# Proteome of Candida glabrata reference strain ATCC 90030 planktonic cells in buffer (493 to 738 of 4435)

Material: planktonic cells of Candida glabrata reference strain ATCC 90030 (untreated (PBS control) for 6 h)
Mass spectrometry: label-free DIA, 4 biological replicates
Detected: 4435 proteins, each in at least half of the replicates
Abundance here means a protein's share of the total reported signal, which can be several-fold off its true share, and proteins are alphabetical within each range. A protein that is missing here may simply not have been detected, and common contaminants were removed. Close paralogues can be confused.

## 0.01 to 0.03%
Acireductone dioxygenase (ADI1) [Q6FME1]
Adenosine kinase (ADO1) [Q6FWK4]
Altered inheritance of mitochondria protein 41, mitochondrial (AIM41) [Q6FLK5]
Anaphase-promoting complex subunit 4-like WD40 domain-containing protein (AIP1) [Q6FPS7]
D-arabinono-1,4-lactone oxidase (ALO1) [Q6FS20]
Aminotransferase class I/classII large domain-containing protein (ARO9) [Q6FT20]
ATP synthase subunit delta, mitochondrial (ATP16) [Q6FWM5]
Branched-chain-amino-acid aminotransferase (BAT1) [Q6FTS6]
Protein BCP1 (BCP1) [Q6FY61]
Cap-associated protein CAF20 (CAF20) [Q6FKJ9]
Family 17 glucosidase SCW11 (CAGL0A01474g) [Q6FXZ1]
asparagine--tRNA ligase (CAGL0A02112g) [Q6FY04]
arginine--tRNA ligase (CAGL0A02189g) [Q6FY43]
YCII-related domain-containing protein (CAGL0A02882g) [Q6FY51]
ATP synthase subunit f, mitochondrial (CAGL0A03036g) [Q6FY44]
Clathrin heavy chain (CAGL0A03718g) [Q6FY64]
ENTH domain-containing protein (CAGL0A03872g) [Q6FYA1]
Nucleolar protein 56 (CAGL0A04015g) [Q6FY94]
Uncharacterized protein (CAGL0A04037g) [Q6FY93]
UBX domain-containing protein 1 (CAGL0A04345g) [Q6FXT3]
Proteasome subunit beta (CAGL0A04719g) [Q6FXR6]
Coatomer subunit delta (CAGL0A04741g) [Q6FXR5]
Ribosomal protein L37 (CAGL0B01203g) [F2Z629]
Maintenance of telomere capping protein 5 (CAGL0B02013g) [Q6FXC5]
Fimbrin (CAGL0B02035g) [Q6FXC4]
Tubulin alpha chain (CAGL0B02497g) [Q6FXE8]
RFX-type winged-helix domain-containing protein (CAGL0B02541g) [Q6FXE6]
Citrate synthase (CAGL0B03663g) [Q6FXR4]
Dolichyl-diphosphooligosaccharide--protein glycosyltransferase subunit OST2 (CAGL0B04499g) [Q6FXM9]
Peptidase M20 dimerisation domain-containing protein (CAGL0C00319g) [Q6FX49]
Uncharacterized protein (CAGL0C00451g) [Q6FX43]
Mitochondrial outer membrane protein OM14 C-terminal domain-containing protein (CAGL0C01793g) [Q6FWZ1]
GTP-binding protein YPT31/YPT8 (CAGL0C02453g) [Q6FWW1]
M7GpppX diphosphatase (CAGL0C03113g) [Q6FWT2]
Diphosphomevalonate decarboxylase (CAGL0C03630g) [Q6FWQ9]
thioredoxin-dependent peroxiredoxin (CAGL0C03850g) [Q6FWQ1]
Small ribosomal subunit protein uS7m (CAGL0C04807g) [Q6FWL2]
6-phosphofructo-2-kinase domain-containing protein (CAGL0D01100g) [Q6FWD2]
Attractin/MKLN-like beta-propeller domain-containing protein (CAGL0D01782g) [Q6FWA1]
Aspartate aminotransferase (CAGL0D01892g) [Q6FW98]
proteasome endopeptidase complex (CAGL0D03058g) [Q6FW45]
Uncharacterized protein (CAGL0D03432g) [Q6FW29]
Multifunctional fusion protein (CAGL0D03982g) [Q6FW05]
V-type proton ATPase subunit F (CAGL0D04048g) [Q6FW02]
Copper transport protein (CAGL0D04708g) [Q6FVX8]
NADP-dependent oxidoreductase domain-containing protein (CAGL0D04752g) [Q6FVX6]
26S proteasome regulatory subunit 8 homolog (CAGL0D06292g) [Q6FVR5]
Ubiquitin-conjugating enzyme E2 1 (CAGL0E00671g) [Q6FVM7]
HMG box domain-containing protein (CAGL0E00737g) [Q6FVM4]
Hsp90 chaperone protein kinase-targeting subunit (CAGL0E00913g) [Q6FVL7]
RRM domain-containing protein (CAGL0E01947g) [Q6FVH0]
GTP-binding protein YPT7 (CAGL0E02607g) [Q6FVE2]
RRM domain-containing protein (CAGL0E03245g) [Q6FVB4]
Succinate dehydrogenase [ubiquinone] iron-sulfur subunit, mitochondrial (CAGL0E03850g) [Q6FV90]
glycerol kinase (CAGL0E03916g) [Q6FV87]
ATP-dependent bile acid permease (CAGL0E03982g) [Q6FV84]
Superoxide dismutase (CAGL0E04356g) [Q6FV67]
FAD dependent oxidoreductase domain-containing protein (CAGL0E04378g) [Q6FV66]
Protein arginine N-methyltransferase SFM1 (CAGL0E04532g) [Q6FV59]
Chorismate synthase (CAGL0E05016g) [Q6FV38]
Actin-related protein 3 (CAGL0F00517g) [Q6FUU8]
Proteasome alpha-type subunits domain-containing protein (CAGL0F01199g) [Q6FUR8]
PCI domain-containing protein (CAGL0F03135g) [Q6FUI8]
Pyridoxal phosphate homeostasis protein (CAGL0F04367g) [Q6FUD3]
EH domain-containing and endocytosis protein 1 (CAGL0F04609g) [Q6FUC2]
Vesicular-fusion protein SEC17 (CAGL0F04653g) [Q6FUC0]
Glycogen [starch] synthase (CAGL0F04719g) [Q6FUB8]
calcium/calmodulin-dependent protein kinase (CAGL0F04741g) [Q6FUB7]
GAF domain-containing protein (CAGL0F06127g) [Q6FU58]
Aldehyde dehydrogenase domain-containing protein (CAGL0F07777g) [Q6FTY8]
J domain-containing protein (CAGL0G00154g) [Q6FTS3]
glycine--tRNA ligase (CAGL0G01364g) [Q6FTM3]
Nucleoporin NUP170 (CAGL0G03355g) [Q6FTD5]
Protein BOI2 (CAGL0G03509g) [Q6FTC8]
Clp R domain-containing protein (CAGL0G03883g) [Q6FTB3]
T-complex protein 1 subunit eta (CAGL0G04367g) [Q6FT95]
ADF-H domain-containing protein (CAGL0G05049g) [Q6FT64]
DNA-directed RNA polymerases I, II, and III subunit RPABC4 (CAGL0G05874g) [Q6FT27]
mRNA stability protein (CAGL0G06094g) [Q6FT17]
Cell division control protein 10 (CAGL0G06754g) [Q6FSZ0]
SH3 domain-containing protein (CAGL0G06842g) [Q6FSY6]
Prefoldin subunit 1 (CAGL0G07529g) [B4UN03]
Arp2/3 complex 34 kDa subunit (CAGL0G07909g) [Q6FST8]
Small ribosomal subunit protein uS19m (CAGL0G07953g) [Q6FST6]
Sm protein F (CAGL0G09933g) [Q6FSK2]
Mannosyl-oligosaccharide glucosidase (CAGL0H00682g) [Q6FSG6]
Uncharacterized protein (CAGL0H00935g) [Q6FSF4]
Translation initiation factor IF2/IF5 domain-containing protein (CAGL0H00957g) [Q6FSF3]
EF-hand domain-containing protein (CAGL0H03597g) [Q6FS44]
J domain-containing protein (CAGL0H03707g) [Q6FS39]
ATP synthase subunit J, mitochondrial (CAGL0H04191g) [Q6FS17]
acetyl-CoA C-acyltransferase (CAGL0H06787g) [Q6FRQ3]
Proteasome alpha-type subunits domain-containing protein (CAGL0H07007g) [Q6FRP3]
Large ribosomal subunit protein mL38 (CAGL0H07029g) [Q6FRP2]
Cyclin-dependent kinase 1 (CAGL0H07535g) [Q6FRL9]
La protein-like protein (CAGL0H07975g) [Q6FRJ9]
Coatomer subunit beta' (CAGL0H08932g) [Q6FRF7]
Tyrosine--tRNA ligase (CAGL0H09372g) [Q6FRD8]
AMP-dependent synthetase/ligase domain-containing protein (CAGL0H09460g) [Q6FRD4]
Protein MRH1 (CAGL0H10076g) [Q6FRA9]
hydroxyacylglutathione hydrolase (CAGL0I00924g) [Q6FR50]
Fumarate reductase (CAGL0I01320g) [Q6FR32]
Activator of Hsp90 ATPase AHSA1-like N-terminal domain-containing protein (CAGL0I02992g) [Q6FQW3]
Coatomer subunit alpha (CAGL0I03718g) [Q6FQT4]
Thioredoxin domain-containing protein (CAGL0I04796g) [Q6FQN6]
26S proteasome regulatory subunit 4 homolog (CAGL0I04884g) [Q6FQN2]
Proteasome subunit beta type-3 (CAGL0I04906g) [Q6FQN1]
Protein transport protein Sec61 subunit beta (CAGL0I05098g) [B4UN15]
Uncharacterized protein (CAGL0I08547g) [Q6FQ74]
Transcription factor CBF/NF-Y/archaeal histone domain-containing protein (CAGL0I08635g) [Q6FQ70]
Methionine--tRNA ligase, mitochondrial (CAGL0I08723g) [Q6FQ68]
Dipeptidyl aminopeptidase B (CAGL0J00583g) [Q6FPV7]
AAA+ ATPase domain-containing protein (CAGL0J01353g) [Q6FPS4]
DNA-directed RNA polymerases I, II, and III subunit RPABC3 (CAGL0J04070g) [Q6FPG2]
Aspartate aminotransferase (CAGL0J04554g) [Q6FPE0]
Sm domain-containing protein (CAGL0J05764g) [Q6FP88]
Uncharacterized protein (CAGL0J06666g) [Q6FP49]
Isopentenyl-diphosphate Delta-isomerase (CAGL0J06952g) [Q6FP36]
Cysteine proteinase 1, mitochondrial (CAGL0J07568g) [Q6FP08]
CCHC-type domain-containing protein (CAGL0J07898g) [Q6FNZ3]
ATPase inhibitor, mitochondrial (CAGL0J09262g) [Q6FNT2]
NADP-dependent oxidoreductase domain-containing protein (CAGL0J09394g) [Q6FNS6]
Mitochondrial intermembrane space cysteine motif-containing protein MIX17 (CAGL0J11682g) [Q6FNH3]
Carnitine O-acetyltransferase, mitochondrial (CAGL0J11836g) [Q6FNG6]
Ubiquitin-activating enzyme E1 1 (CAGL0K00319g) [Q6FNF6]
C-1-tetrahydrofolate synthase, cytoplasmic (CAGL0K00913g) [Q6FND0]
Mitochondrial import receptor subunit TOM20 (CAGL0K01067g) [Q6FNC3]
Mitochondrial carrier protein LEU5 (CAGL0K02915g) [Q6FN43]
THIF-type NAD/FAD binding fold domain-containing protein (CAGL0K02937g) [Q6FN42]
Programmed cell death protein 5 (CAGL0K03091g) [Q6FN35]
Acetolactate synthase (CAGL0K03465g) [Q6FN19]
Transaldolase (CAGL0K04235g) [Q6FMY5]
Eukaryotic translation initiation factor 2A (CAGL0K04345g) [Q6FMY0]
Phosphoribosylformylglycinamidine synthase (CAGL0K04499g) [Q6FMX3]
Large ribosomal subunit protein mL40 (CAGL0K06391g) [Q6FMP3]
Phospholipid/glycerol acyltransferase domain-containing protein (CAGL0K08162g) [Q6FMG8]
AAA+ ATPase domain-containing protein (CAGL0K08910g) [Q6FMD6]
26S proteasome regulatory subunit 6B homolog (CAGL0K09526g) [Q6FMB0]
RNA polymerase-associated protein LEO1 (CAGL0K10230g) [Q6FM80]
alanine--glyoxylate transaminase (CAGL0K12518g) [Q6FLY4]
Glycine cleavage system P protein (CAGL0L00429g) [Q6FLV2]
S-(hydroxymethyl)glutathione dehydrogenase (CAGL0L01111g) [Q6FLS2]
Peroxisomal hydratase-dehydrogenase-epimerase (CAGL0L02167g) [Q6FLN0]
GRIP domain-containing protein (CAGL0L02695g) [Q6FLK6]
Vacuolar protein-sorting-associated protein 46 (CAGL0L03179g) [Q6FLI4]
Cytochrome b5 heme-binding domain-containing protein (CAGL0L03828g) [Q6FLF4]
glutamine--tRNA ligase (CAGL0L04532g) [Q6FLC2]
M7GpppX diphosphatase (CAGL0L04598g) [Q6FLB9]
Maintenance of telomere capping protein 1 (CAGL0L05522g) [Q6FL79]
Cytochrome c oxidase subunit 13, mitochondrial (CAGL0L06204g) [Q6FL49]
non-specific serine/threonine protein kinase (CAGL0L06820g) [Q6FL21]
Signal recognition particle subunit SRP14 (CAGL0L07150g) [Q6FL06]
Binder of USO1 and GRH1 protein 1 (CAGL0L07282g) [Q6FL00]
BAR domain-containing protein (CAGL0L07788g) [Q6FKX8]
CCT-beta (CAGL0L08272g) [Q6FKV8]
MARVEL domain-containing protein (CAGL0L08448g) [Q6FKV0]
Citrate synthase (CAGL0L09086g) [Q6FKS4]
THO complex subunit MFT1 (CAGL0L11220g) [Q6FKI8]
Mitochondrial import receptor subunit TOM70 (CAGL0L12936g) [Q6FKB3]
Uncharacterized protein (CAGL0M01562g) [Q6FK31]
Protein ATP11, mitochondrial (CAGL0M04037g) [Q6FJS2]
Rhodanese domain-containing protein (CAGL0M04675g) [Q6FJP3]
glucan endo-1,3-beta-D-glucosidase (CAGL0M05599g) [Q6FJK5]
Mitochondrial protein PET191 (CAGL0M07986g) [Q6FJA1]
glucan endo-1,3-beta-D-glucosidase (CAGL0M08206g) [Q6FJ92]
6-phosphogluconolactonase-like protein (CAGL0M10956g) [Q6FIX5]
Oxidoreductase (CAGL0M11242g) [Q6FIW5]
Symplekin/Pta1 N-terminal domain-containing protein (CAGL0M12166g) [Q6FIS3]
Amidophosphoribosyltransferase (CAGL0M13717g) [Q6FIK4]
Protein GLC8 (CAGL0M13937g) [Q6FIJ4]
F-actin-capping protein subunit beta (CAP2) [Q6FQL7]
CCT-theta (CCT8) [Q6FW47]
Probable electron transfer flavoprotein subunit beta (CIR1) [Q6FND3]
Clustered mitochondria protein homolog (CLU1) [Q6FJB0]
Crh-like protein (CRH1) [Q6FSM3]
Chromosome segregation in meiosis protein 3 (CSM3) [Q6FU57]
quinol--cytochrome-c reductase (CYT1) [Q6FKM5]
Cytochrome b5 heme-binding domain-containing protein (DAP1) [Q6FUH0]
ATP-dependent RNA helicase DBP2 (DBP2) [Q6FLF3]
Mannan endo-1,6-alpha-mannosidase DCW1 (DCW1) [Q6FLP9]
ATP-dependent RNA helicase DED1 (DED1) [Q8TFK8]
2-deoxyglucose-6-phosphate phosphatase 2 (DOG2) [Q6FW00]
BSD domain-containing protein (DOS1) [Q6FT57]
Enoyl-[acyl-carrier-protein] reductase, mitochondrial (ETR1) [Q6FXN7]
protein disulfide-isomerase (EUG1) [Q6FSC0]
AMP-dependent synthetase/ligase domain-containing protein (FAA1) [Q6FQ17]
Iron transport multicopper oxidase FET3 (FET3) [Q96WT3]
1,3-beta-glucanosyltransferase (GAS4) [Q6FUF5]
Rab GDP dissociation inhibitor (GDI1) [Q6FN85]
ATPase GET3 (GET3) [Q6FKZ9]
Serine/threonine-protein phosphatase (GLC7) [Q6FN79]
Glutamine synthetase (GLN1) [Q6FMT6]
NADP-dependent oxidoreductase domain-containing protein (GRE3) [Q6FR41]
Thioredoxin domain-containing protein (GRX4) [Q6FSS7]
Porphobilinogen deaminase (HEM3) [Q6FNR4]
ATP phosphoribosyltransferase (HIS1) [Q6FLT7]
Histidine biosynthesis trifunctional protein (HIS4) [Q6FX86]
Phosphoribosyltransferase domain-containing protein (HPT1) [Q6FUL3]
GRIP domain-containing protein (IMH1) [Q6FVA7]
Inner membrane assembly complex subunit 17 (INA17) [Q6FRU5]
Increased recombination centers protein 22 (IRC22) [Q6FLM2]
Protein KES1 (KES1) [Q6FJZ2]
3-isopropylmalate dehydrogenase (LEU2) [O14429]
Heat shock protein 70 homolog LHS1 (LHS1) [Q6FU50]
U6 snRNA-associated Sm-like protein LSm1 (LSM1) [Q6FL78]
LSM complex subunit LSM4 (LSM4) [Q6FTD0]
Homocysteine/cysteine synthase (MET15) [Q6FVR1]
Metallothionein-1 (MT-I) [P15113]
Scaffold protein Nfu/NifU N-terminal domain-containing protein (NFU1) [Q6FLP4]
H/ACA ribonucleoprotein complex subunit NOP10 (NOP10) [Q6FNL3]
Nucleolar protein 58 (NOP58) [Q6FQ21]
Phosphatidylglycerol/phosphatidylinositol transfer protein (NPC2) [Q6FNB1]
Nuclear transport factor 2 (NTF2) [Q6FRC6]
Peroxisomal membrane protein import receptor PEX19 (PEX19) [Q6FWE6]
Cell wall mannoprotein PIR1-like C-terminal domain-containing protein (PIR5) [Q6FJ79]
Eukaryotic translation initiation factor 3 subunit B (PRT1) [Q6FM92]
Pyruvate carboxylase (PYC1) [Q6FU24]
Replication protein A subunit (RFA1) [Q6FTQ0]
6,7-dimethyl-8-ribityllumazine synthase (RIB4) [Q6FXA8]
26S proteasome regulatory subunit RPN2 (RPN2) [Q6FIP2]
26S proteasome regulatory subunit RPN8 (RPN8) [Q6FMD8]
E3 ubiquitin-protein ligase (RSP5) [Q6FN71]
RuvB-like helicase 2 (RVB2) [Q6FSF1]
Small COPII coat GTPase SAR1 (SAR1) [Q6FUZ9]
Succinate dehydrogenase [ubiquinone] iron-sulfur subunit, mitochondrial (SDH2) [Q6FWS8]
Protein transport protein SEC13-1 (SEC131) [Q6FNV4]
Protein transport protein SEC13-2 (SEC132) [Q6FQU6]
SEC14 cytosolic factor (SEC14) [P53989]
Coatomer subunit epsilon (SEC28) [Q6FIP0]
Ras-related protein SEC4 (SEC4) [O42819]
Serine hydroxymethyltransferase, mitochondrial (SHM1) [Q6FQ44]
Transcription factor (SKN7) [Q6FTT1]
Transcription elongation factor SPT5 (SPT5) [Q6FRZ5]
Eukaryotic peptide chain release factor GTP-binding subunit (SUP35) [Q6FVM2]
Ceramide-binding protein SVF1 (SVF1) [Q6FY35]
Topoisomerase I damage affected protein 2 (TDA2) [Q6FPK1]
Threonine synthase (THR4) [Q6FMB9]
Eukaryotic translation initiation factor 3 subunit G (TIF35) [Q6FRZ6]
Trehalose-6-phosphate synthase (TPS1) [Q6FNQ8]
Uncharacterized protein (TPS2) [Q6FT52]
Transcriptional repressor Tup1 N-terminal domain-containing protein (TUP1) [Q6FWR0]
Ubiquitin carboxyl-terminal hydrolase (UBP3) [Q6FQF7]
Uridylate kinase (URA6) [Q6FKP3]
Mitochondrial protein import protein MAS5 (YDJ1) [Q6FNQ1]
Protein OS-9 homolog (YOS9) [Q6FV52]
Peptidase A1 domain-containing protein (YPS1) [Q6FJR5]